Sel1l, Protein sel-1 homolog 1, Mus musculus (entries 1 to 162 of 325)

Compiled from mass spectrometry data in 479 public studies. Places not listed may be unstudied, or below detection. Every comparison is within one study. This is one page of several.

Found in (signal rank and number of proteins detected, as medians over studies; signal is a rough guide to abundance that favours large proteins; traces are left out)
  lacrimal gland; rank 310 of 1500 (1 study)
  late 1-cell embryo; rank 720 of 5200 (2 studies, 470 to 970)
  pancreas; rank 830 of 7000 (3 studies, 440 to 1100)
  MII oocytes; rank 760 of 5200 (3 studies, 460 to 1100)
  Paneth cells; rank 760 of 4600 (1 study)
  Paneth cells (Mus musculus with Salmonella enterica); rank 770 of 4600 (1 study)
  round spermatids; rank 920 of 6100 (2 studies, 520 to 1300)
  late 2-cell embryo; rank 850 of 5200 (2 studies, 630 to 1100)
  forebrain excitatory neurons; rank 840 of 4700 (1 study)
  podocytes; rank 1100 of 5500 (2 studies, 800 to 1400)
  intestinal crypt (Paneth cell-enriched); rank 510 of 1000 (1 study)
  gonadal white adipocytes; rank 1500 of 7600 (1 study)
  germinal vesicle oocytes; rank 1100 of 3800 (2 studies, 1000 to 1100)
  mini-oocytes; rank 1400 of 6000 (1 study)
  pancreatic islets; rank 1400 of 5900 (5 studies, 530 to 1900)
  dorsal root ganglion; rank 1600 of 7900 (3 studies, 1200 to 1700)
  mast cells; rank 1500 of 6600 (1 study)
  IMG microglial cells; rank 1600 of 7700 (2 studies, 1000 to 2200)
  tendon; rank 1000 of 3000 (2 studies, 770 to 1200)
  B16 cells; rank 1400 of 5600 (1 study)
  testis; rank 1400 of 5500 (8 studies, middle half 1000 to 1500)
  ML-1 cells; rank 1600 of 7000 (1 study)
  tenocytes; rank 1500 of 6200 (1 study)
  colon epithelial cells; rank 1500 of 5800 (4 studies, 1300 to 1800)
  cortical astrocytes; rank 1600 of 6500 (1 study)
  Th2 cells; rank 1700 of 7200 (2 studies)
  fibroblasts; rank 1800 of 7900 (1 study)
  colon epithelium (Mus musculus with Citrobacter rodentium); rank 1700 of 6300 (1 study)
  oocytes and preimplantation embryos; rank 1100 of 2600 (1 study)
  oocytes; rank 1100 of 2800 (6 studies, 660 to 1800)
  lymph node fibroblastic reticular cells; rank 1100 of 2800 (1 study)
  metaphase II oocytes; rank 870 of 1600 (1 study)
  spinal cord macrophages; rank 2000 of 8400 (1 study)
  ileum; rank 1700 of 6100 (1 study)
  N9 microglia; rank 1700 of 6300 (1 study)
  AML cells; rank 1700 of 5600 (1 study)
  mixed forebrain culture; rank 1300 of 3300 (1 study)
  liver-recruited macrophages; rank 1500 of 4600 (1 study)
  NSC-34 cells; rank 1800 of 6300 (1 study)
  MutuDC cells; rank 1800 of 6400 (1 study)
  full-grown oocytes; rank 1300 of 3200 (2 studies, 1200 to 1400)
  cortical cultures; rank 1500 of 4200 (1 study)
  pulmonary artery smooth muscle cells; rank 1100 of 2200 (1 study)
  intestinal epithelial cells; rank 2000 of 7300 (1 study)
  lung fibroblasts; rank 1900 of 7100 (1 study)
  bone marrow-derived macrophages; rank 1800 of 6100 (9 studies, middle half 1600 to 2700)
  kidney abscess (Mus musculus with Staphylococcus aureus); rank 1100 of 2100 (1 study)
  1-cell embryo; rank 1100 of 2000 (2 studies, 850 to 1300)
  pericytes; rank 1700 of 5000 (1 study)
  activated B cells; rank 2100 of 7800 (2 studies, 1800 to 2400)
  primary myoblasts; rank 1600 of 4100 (1 study)
  cortical neurons; rank 1800 of 5800 (6 studies, 1500 to 2700)
  cortical cultures (Mus musculus with Human alphaherpesvirus 1); rank 1600 of 4100 (1 study)
  2-cell embryo; rank 1200 of 2200 (1 study)
  brainstem; rank 1700 of 5000 (2 studies, 1200 to 2300)
  proximal colon; rank 1900 of 5900 (1 study)
  inhibitory forebrain neurons; rank 1500 of 3800 (1 study)
  muscle-tendon junction; rank 1500 of 3400 (1 study)
  skin fibroblasts; rank 1800 of 5400 (1 study)
  Hoxb8-derived macrophages; rank 1800 of 5100 (2 studies, 1700 to 1900)
  BV-2 cells; rank 2100 of 7100 (2 studies, 1600 to 2700)
  cardiac endothelial cells; rank 1200 of 2100 (1 study)
  lymph node T cells; rank 2100 of 7000 (1 study)
  cultured microglia; rank 2200 of 7000 (1 study)
  granulosa cells; rank 1500 of 3200 (1 study)
  lung tumor; rank 1900 of 5500 (1 study)
  cortical neurons (Mus musculus with West Nile virus); rank 1800 of 4800 (1 study)
  hepatocytes; rank 1900 of 5300 (4 studies, 1200 to 2700)
  hippocampal slice culture; rank 1100 of 1800 (1 study)
  small intestine epithelium; rank 1800 of 4900 (1 study)
  bone marrow-derived dendritic cells (Mus musculus with Murine coronavirus); rank 1300 of 2600 (1 study)
  lineage-negative bone marrow cells; rank 1700 of 4000 (1 study)
  calvarial osteoblasts; rank 1800 of 4800 (1 study)
  LLC cells; rank 2000 of 5500 (1 study)
  Purkinje cells; rank 1400 of 2600 (1 study)
  glomeruli; rank 2700 of 9700 (1 study)
  alveolar macrophages; rank 1700 of 4000 (1 study)
  ovary; rank 2300 of 6900 (2 studies, 2000 to 2600)
  hippocampal neurons; rank 2400 of 7300 (2 studies, 2200 to 2500)
  small intestine; rank 2300 of 6900 (1 study)
  peritoneal exudate cells; rank 1900 of 4700 (1 study)
  J774A.1 cells; rank 2200 of 5900 (1 study)
  peritoneal mast cells; rank 1900 of 4700 (1 study)
  abscess interface (Mus musculus with Staphylococcus aureus); rank 1300 of 2200 (1 study)
  blood basophils; rank 1700 of 3700 (1 study)
  Ba/F3 cells; rank 2000 of 4900 (3 studies, 1500 to 2900)
  hematopoietic progenitor cells; rank 2300 of 6600 (1 study)
  immortalized bone marrow-derived macrophages; rank 2200 of 5700 (2 studies, 1700 to 2600)
  spermatocytes; rank 2400 of 7000 (1 study)
  embryo head; rank 2500 of 7400 (1 study)
  B16-F10 cells; rank 2500 of 7400 (1 study)
  subcutaneous adipose tissue; rank 2700 of 8700 (1 study)
  blood myeloid cells; rank 2200 of 6000 (1 study)
  macrophages; rank 2100 of 5500 (2 studies, 1500 to 2800)
  brain endothelial cells; rank 2000 of 4900 (4 studies, 1500 to 2300)
  preosteoclasts; rank 2200 of 5600 (1 study)
  visceral adipose tissue; rank 2800 of 8700 (1 study)
  distal colon; rank 2300 of 6000 (1 study)
  sperm; rank 2000 of 4600 (2 studies, 1500 to 2500)
  mesangial cells; rank 1800 of 3500 (1 study)
  bone marrow-derived dendritic cells; rank 1600 of 2900 (2 studies, 1300 to 2000)
  submandibular gland; rank 1900 of 3900 (1 study)
  hippocampal CA pyramidal cell layer; rank 1800 of 3800 (1 study)
  prostate; rank 1700 of 3100 (2 studies)
  embryonic fibroblasts; rank 2400 of 6400 (20 studies, middle half 2000 to 2900)
  spinal cord stem cell cultures; rank 2100 of 4900 (1 study)
  epididymal white adipose tissue; rank 2300 of 5500 (4 studies, 1800 to 2700)
  splenic red pulp macrophages; rank 2500 of 6400 (1 study)
  Neuro-2a cells; rank 2600 of 7200 (2 studies, 2600 to 2700)
  blood progenitor cells; rank 2800 of 8300 (1 study)
  lens; rank 1800 of 3200 (1 study)
  liver; rank 2200 of 5100 (74 studies, middle half 1600 to 2600)
  blastocyst; rank 2200 of 5100 (2 studies, 2000 to 2400)
  glomerular endothelial cells; rank 2000 of 4000 (1 study)
  leukemia stem cells; rank 2500 of 6100 (2 studies, 1700 to 3300)
  bone marrow inflammatory monocytes; rank 2600 of 6700 (1 study)
  gastric epithelial cells; rank 2100 of 4400 (1 study)
  B cells; rank 2700 of 6800 (2 studies, 1900 to 3400)
  bone marrow neutrophils; rank 2100 of 4200 (1 study)
  thoracic aorta; rank 2900 of 7900 (1 study)
  sublingual gland; rank 2000 of 3900 (1 study)
  C2C12 myotubes; rank 2400 of 5400 (2 studies, 2200 to 2600)
  liver endothelial cells; rank 2100 of 4100 (1 study)
  CD4+ T cells; rank 2800 of 7200 (4 studies, 2400 to 3700)
  intestinal organoids; rank 2200 of 4600 (1 study)
  colon; rank 2600 of 6100 (6 studies, 1800 to 4800)
  primary neurons; rank 3200 of 9200 (1 study)
  embryo; rank 2400 of 5400 (2 studies, 1100 to 3800)
  C2C12 cells; rank 2600 of 6100 (2 studies, 1900 to 3200)
  MIN6 cells; rank 2500 of 5600 (2 studies, 670 to 4300)
  neural retina; rank 2700 of 6200 (2 studies, 2300 to 3000)
  peritoneal macrophages; rank 2800 of 6800 (1 study)
  thalamus; rank 3200 of 8800 (1 study)
  RAW264.7 cells; rank 2500 of 5300 (3 studies, 2300 to 3100)
  forebrain; rank 3000 of 7600 (1 study)
  dentate gyrus; rank 2300 of 4700 (1 study)
  cytotoxic T cells; rank 2800 of 6600 (5 studies, 2500 to 3300)
  MH22a cells; rank 2700 of 6300 (1 study)
  GT1-7 cells; rank 2100 of 3700 (1 study)
  nucleus pulposus; rank 2200 of 4300 (1 study)
  spermatogonia; rank 2900 of 7300 (1 study)
  jejunum; rank 3000 of 7600 (2 studies, 2900 to 3100)
  intestine; rank 2500 of 5300 (2 studies, 1600 to 3500)
  aorta; rank 2400 of 4600 (2 studies, 1800 to 2900)
  cultured hippocampal neurons; rank 2300 of 4400 (1 study)
  striatum; rank 3100 of 7800 (3 studies, 2600 to 4300)
  embryonic cerebral cortex; rank 2800 of 6200 (2 studies, 2500 to 3100)
  microglia; rank 2800 of 6100 (8 studies, middle half 2100 to 3100)
  Y1 cells; rank 2100 of 3400 (1 study)
  spinal cord neural stem cells; rank 2600 of 5400 (1 study)
  primary hepatocytes; rank 2500 of 4900 (2 studies, 2200 to 2900)
  paw skin; rank 3000 of 6900 (2 studies, 2600 to 3500)
  gastrocnemius muscle; rank 2400 of 4300 (2 studies, 1300 to 3500)
  alveolar type 2 cells; rank 2200 of 3700 (1 study)
  NIH-3T3 cells; rank 2600 of 4900 (7 studies, 1700 to 3500)
  lung; rank 2900 of 6300 (13 studies, middle half 2400 to 3700)
  bone marrow pro/pre-B cells; rank 2400 of 4200 (1 study)
  osteoclasts; rank 2200 of 3400 (1 study)
  hepatoma cells; rank 3400 of 8600 (1 study)
  spleen; rank 3200 of 7500 (7 studies, 1900 to 4600)
  fetal liver HSPCs; rank 2300 of 3800 (1 study)
  cardiomyocytes; rank 2800 of 5800 (2 studies, 2700 to 2900)